CELE_F25D1.5 – DeHydrogenases, Short chain in Caenorhabditis elegans

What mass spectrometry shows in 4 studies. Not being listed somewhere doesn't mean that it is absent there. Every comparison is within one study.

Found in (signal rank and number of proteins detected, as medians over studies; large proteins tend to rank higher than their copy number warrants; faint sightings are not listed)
* L4 larva: no. 970 of 1700 (1 study)
* gonad: no. 1400 of 2700 (1 study)
* whole animal: no. 3400 of 6000 (1 study)

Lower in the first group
* whole adult Caenorhabditis elegans worms fed E. coli HT115; tif-1A RNAi vs control RNAi at adult day 12: 2.7-fold (n=5)